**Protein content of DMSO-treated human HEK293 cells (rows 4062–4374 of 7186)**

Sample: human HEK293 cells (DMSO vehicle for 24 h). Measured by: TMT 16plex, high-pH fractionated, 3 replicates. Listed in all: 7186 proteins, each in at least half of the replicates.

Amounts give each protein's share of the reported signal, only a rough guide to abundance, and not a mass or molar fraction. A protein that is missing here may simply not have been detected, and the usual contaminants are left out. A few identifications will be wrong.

4062. OSTF1 (Osteoclast-stimulating factor 1) [Q92882]; 51 ppm
4063. GPX1 (Glutathione peroxidase 1) [P07203]; 51 ppm
4064. MPZL1 (Myelin protein zero-like protein 1) [O95297]; 51 ppm
4065. TIMP3 (Metalloproteinase inhibitor 3) [P35625]; 51 ppm
4066. MAP2 (Microtubule-associated protein 2) [P11137]; 50 ppm
4067. NDUFAF1 (Complex I intermediate-associated protein 30, mitochondrial) [Q9Y375]; 50 ppm
4068. ZFYVE1 (Zinc finger FYVE domain-containing protein 1) [Q9HBF4]; 50 ppm
4069. BABAM1 (BRISC and BRCA1-A complex member 1) [Q9NWV8]; 50 ppm
4070. SRA1 (Steroid receptor RNA activator 1) [Q9HD15]; 50 ppm
4071. RPP40 (Ribonuclease P protein subunit p40) [O75818]; 50 ppm
4072. WDR13 (WD repeat-containing protein 13) [Q9H1Z4]; 50 ppm
4073. ADPGK (ADP-dependent glucokinase) [Q9BRR6]; 50 ppm
4074. TM9SF1 (Transmembrane 9 superfamily member 1) [O15321]; 50 ppm
4075. PHLDB1 (Pleckstrin homology-like domain family B member 1) [Q86UU1]; 50 ppm
4076. HS1BP3 (HCLS1-binding protein 3) [Q53T59]; 50 ppm
4077. ARPC1A (Actin-related protein 2/3 complex subunit 1A) [Q92747]; 50 ppm
4078. RASSF8 (Ras association domain-containing protein 8) [Q8NHQ8]; 50 ppm
4079. NUDT1 (Oxidized purine nucleoside triphosphate hydrolase) [P36639]; 50 ppm
4080. PLEKHM2 (Pleckstrin homology domain-containing family M member 2) [Q8IWE5]; 50 ppm
4081. IBA57 (Iron-sulfur cluster assembly factor IBA57, mitochondrial) [Q5T440]; 50 ppm
4082. TDP2 (Tyrosyl-DNA phosphodiesterase 2) [O95551]; 50 ppm
4083. EDEM3 (ER degradation-enhancing alpha-mannosidase-like protein 3) [Q9BZQ6]; 50 ppm
4084. ING5 (Inhibitor of growth protein 5) [Q8WYH8]; 50 ppm
4085. NDUFB4 (NADH dehydrogenase [ubiquinone] 1 beta subcomplex subunit 4) [O95168]; 50 ppm
4086. KDM3A (Lysine-specific demethylase 3A) [Q9Y4C1]; 50 ppm
4087. ACTR6 (Actin-related protein 6) [Q9GZN1]; 50 ppm
4088. MED6 (Mediator of RNA polymerase II transcription subunit 6) [O75586]; 50 ppm
4089. TMEM33 (Transmembrane protein 33) [P57088]; 50 ppm
4090. HLCS (Biotin--protein ligase) [P50747]; 50 ppm
4091. CTIF (CBP80/20-dependent translation initiation factor) [O43310]; 50 ppm
4092. SQLE (Squalene monooxygenase) [Q14534]; 50 ppm
4093. KNL1 (Outer kinetochore KNL1 complex subunit KNL1) [Q8NG31]; 50 ppm
4094. SKA3 (Spindle and kinetochore-associated protein 3) [Q8IX90]; 50 ppm
4095. SYNGR2 (Synaptogyrin-2) [O43760]; 50 ppm
4096. TIMM23/TIMM23B (Mitochondrial import inner membrane translocase subunit Tim23) [O14925]; 50 ppm
4097. ARHGAP8 (Rho GTPase-activating protein 8) [P85298]; 50 ppm
4098. TTC13 (Tetratricopeptide repeat protein 13) [Q8NBP0]; 49 ppm
4099. JUN (Transcription factor Jun) [P05412]; 49 ppm
4100. STK11 (Serine/threonine-protein kinase STK11) [Q15831]; 49 ppm
4101. FAM118B (Protein FAM118B) [Q9BPY3]; 49 ppm
4102. SLU7 (Pre-mRNA-splicing factor SLU7) [O95391]; 49 ppm
4103. GINS2 (DNA replication complex GINS protein PSF2) [Q9Y248]; 49 ppm
4104. MRS2 (Magnesium transporter MRS2 homolog, mitochondrial) [Q9HD23]; 49 ppm
4105. VMA12 (Vacuolar ATPase assembly protein VMA12) [Q8N511]; 49 ppm
4106. SYNJ2BP (Synaptojanin-2-binding protein) [P57105]; 49 ppm
4107. MRPS2 (Small ribosomal subunit protein uS2m) [Q9Y399]; 49 ppm
4108. SLC39A6 (Zinc transporter ZIP6) [Q13433]; 49 ppm
4109. MTMR12 (Myotubularin-related protein 12) [Q9C0I1]; 49 ppm
4110. GCSH (Glycine cleavage system H protein, mitochondrial) [P23434]; 49 ppm
4111. TDP1 (Tyrosyl-DNA phosphodiesterase 1) [Q9NUW8]; 49 ppm
4112. SQOR (Sulfide:quinone oxidoreductase, mitochondrial) [Q9Y6N5]; 49 ppm
4113. CRYBG3 (Very large A-kinase anchor protein) [Q68DQ2]; 49 ppm
4114. MAPT (Microtubule-associated protein tau) [P10636]; 49 ppm
4115. TXNL4A (Thioredoxin-like protein 4A) [P83876]; 49 ppm
4116. KPNA4 (Importin subunit alpha-3) [O00629]; 49 ppm
4117. CERS2 (Ceramide synthase 2) [Q96G23]; 49 ppm
4118. SGTB (Small glutamine-rich tetratricopeptide repeat-containing protein beta) [Q96EQ0]; 49 ppm
4119. EOGT (EGF domain-specific O-linked N-acetylglucosamine transferase) [Q5NDL2]; 49 ppm
4120. FBXO9 (F-box only protein 9) [Q9UK97]; 49 ppm
4121. NDUFA11 (NADH dehydrogenase [ubiquinone] 1 alpha subcomplex subunit 11) [Q86Y39]; 49 ppm
4122. PNMA2 (Paraneoplastic antigen Ma2) [Q9UL42]; 49 ppm
4123. COPS7A (COP9 signalosome complex subunit 7a) [Q9UBW8]; 49 ppm
4124. CHEK1 (Serine/threonine-protein kinase Chk1) [O14757]; 49 ppm
4125. SMPDL3B (Acid sphingomyelinase-like phosphodiesterase 3b) [Q92485]; 49 ppm
4126. ARB2A (Cotranscriptional regulator ARB2A) [Q8WUF8]; 48 ppm
4127. PRNP (Major prion protein) [P04156]; 48 ppm
4128. DNAJC16 (DnaJ homolog subfamily C member 16) [Q9Y2G8]; 48 ppm
4129. GEMIN2 (Gem-associated protein 2) [O14893]; 48 ppm
4130. MRPL18 (Large ribosomal subunit protein uL18m) [Q9H0U6]; 48 ppm
4131. GALNT1 (Polypeptide N-acetylgalactosaminyltransferase 1) [Q10472]; 48 ppm
4132. EIPR1 (EARP and GARP complex-interacting protein 1) [Q53HC9]; 48 ppm
4133. RBMXL1 (RNA binding motif protein, X-linked-like-1) [Q96E39]; 48 ppm
4134. TRAPPC13 (Trafficking protein particle complex subunit 13) [A5PLN9]; 48 ppm
4135. NENF (Neudesin) [Q9UMX5]; 48 ppm
4136. FTSJ1 (tRNA (cytidine(32)/guanosine(34)-2'-O)-methyltransferase) [Q9UET6]; 48 ppm
4137. GPRASP2 (G-protein coupled receptor-associated sorting protein 2) [Q96D09]; 48 ppm
4138. ATG9A (Autophagy-related protein 9A) [Q7Z3C6]; 48 ppm
4139. SLC1A4 (Neutral amino acid transporter A) [P43007]; 48 ppm
4140. RSRC1 (Serine/Arginine-related protein 53) [Q96IZ7]; 48 ppm
4141. PRMT9 (Protein arginine N-methyltransferase 9) [Q6P2P2]; 48 ppm
4142. PKP4 (Plakophilin-4) [Q99569]; 48 ppm
4143. ZGPAT (Zinc finger CCCH-type with G patch domain-containing protein) [Q8N5A5]; 48 ppm
4144. MRPL40 (Large ribosomal subunit protein mL40) [Q9NQ50]; 48 ppm
4145. PIAS2 (E3 SUMO-protein ligase PIAS2) [O75928]; 48 ppm
4146. POLR2H (DNA-directed RNA polymerases I, II, and III subunit RPABC3) [P52434]; 48 ppm
4147. DCTN3 (Dynactin subunit 3) [O75935]; 48 ppm
4148. GSTCD (Glutathione S-transferase C-terminal domain-containing protein) [Q8NEC7]; 48 ppm
4149. URI1 (Unconventional prefoldin RPB5 interactor 1) [O94763]; 48 ppm
4150. NDUFS5 (NADH dehydrogenase [ubiquinone] iron-sulfur protein 5) [O43920]; 48 ppm
4151. DDB2 (DNA damage-binding protein 2) [Q92466]; 48 ppm
4152. RBM45 (RNA-binding protein 45) [Q8IUH3]; 48 ppm
4153. RNF114 (E3 ubiquitin-protein ligase RNF114) [Q9Y508]; 48 ppm
4154. POLR2D (DNA-directed RNA polymerase II subunit RPB4) [O15514]; 48 ppm
4155. MTX2 (Metaxin-2) [O75431]; 48 ppm
4156. SKA1 (SKA complex subunit 1) [Q96BD8]; 48 ppm
4157. STAG1 (Cohesin subunit SA-1) [Q8WVM7]; 48 ppm
4158. UBQLN2 (Ubiquilin-2) [Q9UHD9]; 48 ppm
4159. DENND10/DENND10P1 (DENN domain-containing protein 10) [Q8TCE6]; 48 ppm
4160. GINS1 (DNA replication complex GINS protein PSF1) [Q14691]; 48 ppm
4161. CPNE2 (Copine-2) [Q96FN4]; 48 ppm
4162. BCAP29 (B-cell receptor-associated protein 29) [Q9UHQ4]; 48 ppm
4163. AFG1L (AFG1-like ATPase) [Q8WV93]; 48 ppm
4164. DHTKD1 (2-oxoadipate dehydrogenase complex component E1) [Q96HY7]; 48 ppm
4165. VPS72 (Vacuolar protein sorting-associated protein 72 homolog) [Q15906]; 48 ppm
4166. FAS (Tumor necrosis factor receptor superfamily member 6) [P25445]; 48 ppm
4167. PARP2 (Poly [ADP-ribose] polymerase 2) [Q9UGN5]; 48 ppm
4168. EPG5 (Ectopic P granules protein 5 homolog) [Q9HCE0]; 48 ppm
4169. ACBD6 (Acyl-CoA-binding domain-containing protein 6) [Q9BR61]; 48 ppm
4170. FGD4 (FYVE, RhoGEF and PH domain-containing protein 4) [Q96M96]; 48 ppm
4171. MRPL48 (Large ribosomal subunit protein mL48) [Q96GC5]; 48 ppm
4172. CDKN2A (Cyclin-dependent kinase inhibitor 2A) [P42771]; 48 ppm
4173. PPIC (Peptidyl-prolyl cis-trans isomerase C) [P45877]; 48 ppm
4174. CUEDC2 (CUE domain-containing protein 2) [Q9H467]; 48 ppm
4175. TRIM32 (E3 ubiquitin-protein ligase TRIM32) [Q13049]; 48 ppm
4176. TAF10 (Transcription initiation factor TFIID subunit 10) [Q12962]; 48 ppm
4177. IFT25 (Intraflagellar transport protein 25 homolog) [Q9Y547]; 48 ppm
4178. QSER1 (Glutamine and serine-rich protein 1) [Q2KHR3]; 48 ppm
4179. GHITM (Growth hormone-inducible transmembrane protein) [Q9H3K2]; 47 ppm
4180. RMDN1 (Regulator of microtubule dynamics protein 1) [Q96DB5]; 47 ppm
4181. LAMTOR1 (Ragulator complex protein LAMTOR1) [Q6IAA8]; 47 ppm
4182. SLC7A5 (Large neutral amino acids transporter small subunit 1) [Q01650]; 47 ppm
4183. RFK (Riboflavin kinase) [Q969G6]; 47 ppm
4184. ZDHHC17 (Palmitoyltransferase ZDHHC17) [Q8IUH5]; 47 ppm
4185. VLDLR (Very low-density lipoprotein receptor) [P98155]; 47 ppm
4186. BPHL (Serine hydrolase BPHL) [Q86WA6]; 47 ppm
4187. AP3S1 (AP-3 complex subunit sigma-1) [Q92572]; 47 ppm
4188. NUDT16L1 (Tudor-interacting repair regulator protein) [Q9BRJ7]; 47 ppm
4189. KHDC4 (KH homology domain-containing protein 4) [Q7Z7F0]; 47 ppm
4190. ZNF787 (Zinc finger protein 787) [Q6DD87]; 47 ppm
4191. RABL2B/RABL2A (Rab-like protein 2B) [Q9UNT1]; 47 ppm
4192. AP4E1 (AP-4 complex subunit epsilon-1) [Q9UPM8]; 47 ppm
4193. CHML (Rab proteins geranylgeranyltransferase component A 2) [P26374]; 47 ppm
4194. RAP2C (Ras-related protein Rap-2c) [Q9Y3L5]; 47 ppm
4195. SPCS3 (Signal peptidase complex subunit 3) [P61009]; 47 ppm
4196. TTC38 (Tetratricopeptide repeat protein 38) [Q5R3I4]; 47 ppm
4197. AP2S1 (AP-2 complex subunit sigma) [P53680]; 47 ppm
4198. TBC1D24 (TBC1 domain family member 24) [Q9ULP9]; 47 ppm
4199. HSD17B7 (3-keto-steroid reductase/17-beta-hydroxysteroid dehydrogenase 7) [P56937]; 47 ppm
4200. CENPL (Centromere protein L) [Q8N0S6]; 47 ppm
4201. CDC34 (Ubiquitin-conjugating enzyme E2 R1) [P49427]; 47 ppm
4202. ERCC1 (DNA excision repair protein ERCC-1) [P07992]; 47 ppm
4203. ACAD11 (Acyl-CoA dehydrogenase family member 11) [Q709F0]; 47 ppm
4204. CCDC117 (Coiled-coil domain-containing protein 117) [Q8IWD4]; 47 ppm
4205. RETSAT (All-trans-retinol 13,14-reductase) [Q6NUM9]; 47 ppm
4206. MICAL1 ([F-actin]-monooxygenase MICAL1) [Q8TDZ2]; 47 ppm
4207. FBXW11 (F-box/WD repeat-containing protein 11) [Q9UKB1]; 47 ppm
4208. ZFP91 (E3 ubiquitin-protein ligase ZFP91) [Q96JP5]; 47 ppm
4209. TAP2 (Antigen peptide transporter 2) [Q03519]; 47 ppm
4210. HTATIP2 (Protein HTATIP2) [Q9BUP3]; 47 ppm
4211. PPL (Periplakin) [O60437]; 47 ppm
4212. TSR3 (18S rRNA aminocarboxypropyltransferase) [Q9UJK0]; 47 ppm
4213. CCNB2 (G2/mitotic-specific cyclin-B2) [O95067]; 47 ppm
4214. PFDN5 (Prefoldin subunit 5) [Q99471]; 47 ppm
4215. POLR1D (DNA-directed RNA polymerases I and III subunit RPAC2) [P0DPB6]; 47 ppm
4216. GGCX (Vitamin K-dependent gamma-carboxylase) [P38435]; 47 ppm
4217. DNAJC17 (DnaJ homolog subfamily C member 17) [Q9NVM6]; 47 ppm
4218. SNUPN (Snurportin-1) [O95149]; 47 ppm
4219. WBP4 (WW domain-binding protein 4) [O75554]; 47 ppm
4220. EFR3A (Protein EFR3 homolog A) [Q14156]; 47 ppm
4221. NISCH (Nischarin) [Q9Y2I1]; 47 ppm
4222. STEAP3 (Metalloreductase STEAP3) [Q658P3]; 47 ppm
4223. CKMT1A (Creatine kinase U-type, mitochondrial) [P12532]; 47 ppm
4224. ATG2A (Autophagy-related protein 2 homolog A) [Q2TAZ0]; 46 ppm
4225. NFKB2 (Nuclear factor NF-kappa-B p100 subunit) [Q00653]; 46 ppm
4226. MTRR (Methionine synthase reductase) [Q9UBK8]; 46 ppm
4227. YIPF3 (Protein YIPF3) [Q9GZM5]; 46 ppm
4228. COQ9 (Ubiquinone biosynthesis protein COQ9, mitochondrial) [O75208]; 46 ppm
4229. SPTY2D1 (Protein SPT2 homolog) [Q68D10]; 46 ppm
4230. HYCC1 (Hyccin) [Q9BYI3]; 46 ppm
4231. TRAPPC6B (Trafficking protein particle complex subunit 6B) [Q86SZ2]; 46 ppm
4232. DTNBP1 (Dysbindin) [Q96EV8]; 46 ppm
4233. GNAI1 (Guanine nucleotide-binding protein G(i) subunit alpha-1) [P63096]; 46 ppm
4234. CTDSPL2 (CTD small phosphatase-like protein 2) [Q05D32]; 46 ppm
4235. MPP2 (MAGUK p55 subfamily member 2) [Q14168]; 46 ppm
4236. HDAC6 (Protein deacetylase HDAC6) [Q9UBN7]; 46 ppm
4237. N4BP1 (NEDD4-binding protein 1) [O75113]; 46 ppm
4238. PPP2R5C (Serine/threonine-protein phosphatase 2A 56 kDa regulatory subunit gamma isoform) [Q13362]; 46 ppm
4239. STK38L (Serine/threonine-protein kinase 38-like) [Q9Y2H1]; 46 ppm
4240. DCP2 (m7GpppN-mRNA hydrolase) [Q8IU60]; 46 ppm
4241. MLLT1 (Protein ENL) [Q03111]; 46 ppm
4242. CLEC16A (Protein CLEC16A) [Q2KHT3]; 46 ppm
4243. DOCK4 (Dedicator of cytokinesis protein 4) [Q8N1I0]; 46 ppm
4244. RPS19BP1 (Active regulator of SIRT1) [Q86WX3]; 46 ppm
4245. INTS6 (Integrator complex subunit 6) [Q9UL03]; 46 ppm
4246. PIR (Pirin) [O00625]; 46 ppm
4247. GUSB (Beta-glucuronidase) [P08236]; 46 ppm
4248. GEMIN8 (Gem-associated protein 8) [Q9NWZ8]; 46 ppm
4249. RASSF2 (Ras association domain-containing protein 2) [P50749]; 46 ppm
4250. RUSF1 (RUS family member 1) [Q96GQ5]; 46 ppm
4251. HSP90AB4P (Putative heat shock protein HSP 90-beta 4) [Q58FF6]; 46 ppm
4252. ITGA3 (Integrin alpha-3) [P26006]; 46 ppm
4253. RPS6KB2 (Ribosomal protein S6 kinase beta-2) [Q9UBS0]; 46 ppm
4254. ESS2 (Splicing factor ESS-2 homolog) [Q96DF8]; 46 ppm
4255. ULBP2/RAET1L/RAET1G (UL16-binding protein 2) [Q9BZM5]; 46 ppm
4256. PLXNA2 (Plexin-A2) [O75051]; 46 ppm
4257. PNPO (Pyridoxine-5'-phosphate oxidase) [Q9NVS9]; 46 ppm
4258. PSMG4 (Proteasome assembly chaperone 4) [Q5JS54]; 46 ppm
4259. TRMT11 (tRNA (guanine(10)-N(2))-methyltransferase TRMT11) [Q7Z4G4]; 46 ppm
4260. POLR1F (DNA-directed RNA polymerase I subunit RPA43) [Q3B726]; 46 ppm
4261. SPOUT1 (28S rRNA (uridine-N(3))-methyltransferase) [Q5T280]; 46 ppm
4262. PCCA (Propionyl-CoA carboxylase alpha chain, mitochondrial) [P05165]; 46 ppm
4263. MRPS11 (Small ribosomal subunit protein uS11m) [P82912]; 46 ppm
4264. ATAD2B (ATPase family AAA domain-containing protein 2B) [Q9ULI0]; 46 ppm
4265. RAB3IP (Rab-3A-interacting protein) [Q96QF0]; 46 ppm
4266. ZNF383/ZNF879/ZNF850 (Zinc finger protein 383) [Q8NA42]; 46 ppm
4267. MIB1 (E3 ubiquitin-protein ligase MIB1) [Q86YT6]; 46 ppm
4268. PNKP (Bifunctional polynucleotide phosphatase/kinase) [Q96T60]; 46 ppm
4269. PIK3R1 (Phosphatidylinositol 3-kinase regulatory subunit alpha) [P27986]; 46 ppm
4270. SMYD5 (Protein-lysine N-trimethyltransferase SMYD5) [Q6GMV2]; 46 ppm
4271. ATG4B (Cysteine protease ATG4B) [Q9Y4P1]; 46 ppm
4272. TERF2 (Telomeric repeat-binding factor 2) [Q15554]; 46 ppm
4273. MTNAP1 (Mitochondrial nucleoid-associated protein 1) [Q9BSJ5]; 46 ppm
4274. AAGAB (Alpha- and gamma-adaptin-binding protein p34) [Q6PD74]; 46 ppm
4275. MED25 (Mediator of RNA polymerase II transcription subunit 25) [Q71SY5]; 46 ppm
4276. SALL2 (Sal-like protein 2) [Q9Y467]; 46 ppm
4277. MIS12 (Protein MIS12 homolog) [Q9H081]; 46 ppm
4278. TMEM9 (Proton-transporting V-type ATPase complex assembly regulator TMEM9) [Q9P0T7]; 46 ppm
4279. DAXX (Death domain-associated protein 6) [Q9UER7]; 45 ppm
4280. ZNF146 (Zinc finger protein OZF) [Q15072]; 45 ppm
4281. ESRP2 (Epithelial splicing regulatory protein 2) [Q9H6T0]; 45 ppm
4282. NDUFA13 (NADH dehydrogenase [ubiquinone] 1 alpha subcomplex subunit 13) [Q9P0J0]; 45 ppm
4283. SNX18 (Sorting nexin-18) [Q96RF0]; 45 ppm
4284. RPLP1 (Large ribosomal subunit protein P1) [P05386]; 45 ppm
4285. CGGBP1 (CGG triplet repeat-binding protein 1) [Q9UFW8]; 45 ppm
4286. HPS5 (BLOC-2 complex member HPS5) [Q9UPZ3]; 45 ppm
4287. CDYL (Chromodomain Y-like protein) [Q9Y232]; 45 ppm
4288. CCNK (Cyclin-K) [O75909]; 45 ppm
4289. ZNF346 (Zinc finger protein 346) [Q9UL40]; 45 ppm
4290. CCDC127 (Coiled-coil domain-containing protein 127) [Q96BQ5]; 45 ppm
4291. PEX5 (Peroxisomal targeting signal 1 receptor) [P50542]; 45 ppm
4292. TUBGCP4 (Gamma-tubulin complex component 4) [Q9UGJ1]; 45 ppm
4293. POLR2G (DNA-directed RNA polymerase II subunit RPB7) [P62487]; 45 ppm
4294. BPGM (Bisphosphoglycerate mutase) [P07738]; 45 ppm
4295. TNRC6A (Trinucleotide repeat-containing gene 6A protein) [Q8NDV7]; 45 ppm
4296. GSPT2 (Eukaryotic peptide chain release factor GTP-binding subunit ERF3B) [Q8IYD1]; 45 ppm
4297. USF1 (Upstream stimulatory factor 1) [P22415]; 45 ppm
4298. IP6K1 (Inositol hexakisphosphate kinase 1) [Q92551]; 45 ppm
4299. MAPK8 (Mitogen-activated protein kinase 8) [P45983]; 45 ppm
4300. ANGEL2 (Protein angel homolog 2) [Q5VTE6]; 45 ppm
4301. INTS8 (Integrator complex subunit 8) [Q75QN2]; 45 ppm
4302. PLEKHA7 (Pleckstrin homology domain-containing family A member 7) [Q6IQ23]; 45 ppm
4303. SPINT2 (Kunitz-type protease inhibitor 2) [O43291]; 45 ppm
4304. TRAFD1 (TRAF-type zinc finger domain-containing protein 1) [O14545]; 45 ppm
4305. PDCL (Phosducin-like protein) [Q13371]; 45 ppm
4306. GNAQ (Guanine nucleotide-binding protein G(q) subunit alpha) [P50148]; 45 ppm
4307. SMAD5 (Mothers against decapentaplegic homolog 5) [Q99717]; 45 ppm
4308. MTARC2 (Mitochondrial amidoxime reducing component 2) [Q969Z3]; 45 ppm
4309. RAP1A (Ras-related protein Rap-1A) [P62834]; 45 ppm
4310. KIF15 (Kinesin-like protein KIF15) [Q9NS87]; 45 ppm
4311. COA3 (Cytochrome c oxidase assembly factor 3 homolog, mitochondrial) [Q9Y2R0]; 45 ppm
4312. SH2D4A (SH2 domain-containing protein 4A) [Q9H788]; 45 ppm
4313. KTI12 (Protein KTI12 homolog) [Q96EK9]; 45 ppm
4314. SH3BGRL2 (SH3 domain-binding glutamic acid-rich-like protein 2) [Q9UJC5]; 45 ppm
4315. CLCN3 (H(+)/Cl(-) exchange transporter 3) [P51790]; 45 ppm
4316. RRP8 (Ribosomal RNA-processing protein 8) [O43159]; 45 ppm
4317. SHPK (Sedoheptulokinase) [Q9UHJ6]; 45 ppm
4318. MAPKAP1 (Target of rapamycin complex 2 subunit MAPKAP1) [Q9BPZ7]; 45 ppm
4319. TRNAU1AP (tRNA selenocysteine 1-associated protein 1) [Q9NX07]; 45 ppm
4320. NHEJ1 (Non-homologous end-joining factor 1) [Q9H9Q4]; 45 ppm
4321. CENPM (Centromere protein M) [Q9NSP4]; 45 ppm
4322. ZFHX4 (Zinc finger homeobox protein 4) [Q86UP3]; 45 ppm
4323. MEAF6 (Chromatin modification-related protein MEAF6) [Q9HAF1]; 45 ppm
4324. MFGE8 (Lactadherin) [Q08431]; 45 ppm
4325. UIMC1 (BRCA1-A complex subunit RAP80) [Q96RL1]; 45 ppm
4326. UHRF2 (E3 ubiquitin-protein ligase UHRF2) [Q96PU4]; 45 ppm
4327. IFT70A (Intraflagellar transport protein 70A) [Q86WT1]; 45 ppm
4328. CREB1 (Cyclic AMP-responsive element-binding protein 1) [P16220]; 45 ppm
4329. DUSP12 (Dual specificity protein phosphatase 12) [Q9UNI6]; 44 ppm
4330. TTC5 (Tetratricopeptide repeat protein 5) [Q8N0Z6]; 44 ppm
4331. TRIM3 (Tripartite motif-containing protein 3) [O75382]; 44 ppm
4332. SDF2L1 (Stromal cell-derived factor 2-like protein 1) [Q9HCN8]; 44 ppm
4333. FADS1 (Acyl-CoA (8-3)-desaturase) [O60427]; 44 ppm
4334. TTN (Titin) [Q8WZ42]; 44 ppm
4335. RPS6KA5 (Ribosomal protein S6 kinase alpha-5) [O75582]; 44 ppm
4336. ARHGEF10 (Rho guanine nucleotide exchange factor 10) [O15013]; 44 ppm
4337. RPF1 (Ribosome production factor 1) [Q9H9Y2]; 44 ppm
4338. DDX28 (Probable ATP-dependent RNA helicase DDX28) [Q9NUL7]; 44 ppm
4339. SLC25A4 (ADP/ATP translocase 1) [P12235]; 44 ppm
4340. H3-3A (Histone H3.3) [P84243]; 44 ppm
4341. CNOT11 (CCR4-NOT transcription complex subunit 11) [Q9UKZ1]; 44 ppm
4342. CISD1 (CDGSH iron-sulfur domain-containing protein 1) [Q9NZ45]; 44 ppm
4343. ZNF428 (Zinc finger protein 428) [Q96B54]; 44 ppm
4344. RPAP2 (Putative RNA polymerase II subunit B1 CTD phosphatase RPAP2) [Q8IXW5]; 44 ppm
4345. TWSG1 (Twisted gastrulation protein homolog 1) [Q9GZX9]; 44 ppm
4346. IRAK4 (Interleukin-1 receptor-associated kinase 4) [Q9NWZ3]; 44 ppm
4347. COX7A2 (Cytochrome c oxidase subunit 7A2, mitochondrial) [P14406]; 44 ppm
4348. ARHGEF16 (Rho guanine nucleotide exchange factor 16) [Q5VV41]; 44 ppm
4349. HYPK (Huntingtin-interacting protein K) [Q9NX55]; 44 ppm
4350. TMEM230 (Transmembrane protein 230) [Q96A57]; 44 ppm
4351. COMMD4 (COMM domain-containing protein 4) [Q9H0A8]; 44 ppm
4352. HIF1AN (Hypoxia-inducible factor 1-alpha inhibitor) [Q9NWT6]; 44 ppm
4353. UQCC1 (Ubiquinol-cytochrome c reductase complex assembly factor 1) [Q9NVA1]; 44 ppm
4354. LGMN (Legumain) [Q99538]; 44 ppm
4355. FUCA1 (Tissue alpha-L-fucosidase) [P04066]; 44 ppm
4356. C18orf32 (UPF0729 protein C18orf32) [Q8TCD1]; 44 ppm
4357. FAM76B (Protein FAM76B) [Q5HYJ3]; 44 ppm
4358. LACTB (Serine beta-lactamase-like protein LACTB, mitochondrial) [P83111]; 44 ppm
4359. CAMKK1 (Calcium/calmodulin-dependent protein kinase kinase 1) [Q8N5S9]; 44 ppm
4360. RABL3 (Rab-like protein 3) [Q5HYI8]; 44 ppm
4361. WDR24 (GATOR2 complex protein WDR24) [Q96S15]; 44 ppm
4362. WLS (Protein wntless homolog) [Q5T9L3]; 44 ppm
4363. PLPBP (Pyridoxal phosphate homeostasis protein) [O94903]; 44 ppm
4364. SYNM (Synemin) [O15061]; 44 ppm
4365. ABHD14B (Putative protein-lysine deacylase ABHD14B) [Q96IU4]; 44 ppm
4366. CMSS1 (Protein CMSS1) [Q9BQ75]; 44 ppm
4367. POLR3D (DNA-directed RNA polymerase III subunit RPC4) [P05423]; 44 ppm
4368. PPP1R14C (Protein phosphatase 1 regulatory subunit 14C) [Q8TAE6]; 44 ppm
4369. NSUN4 (5-cytosine rRNA methyltransferase NSUN4) [Q96CB9]; 44 ppm
4370. CXXC1 (CXXC-type zinc finger protein 1) [Q9P0U4]; 44 ppm
4371. KAT8 (Histone acetyltransferase KAT8) [Q9H7Z6]; 44 ppm
4372. TRAPPC4 (Trafficking protein particle complex subunit 4) [Q9Y296]; 44 ppm
4373. ADISSP (Adipose-secreted signaling protein) [Q9GZN8]; 43 ppm
4374. LPCAT2 (Lysophosphatidylcholine acyltransferase 2) [Q7L5N7]; 43 ppm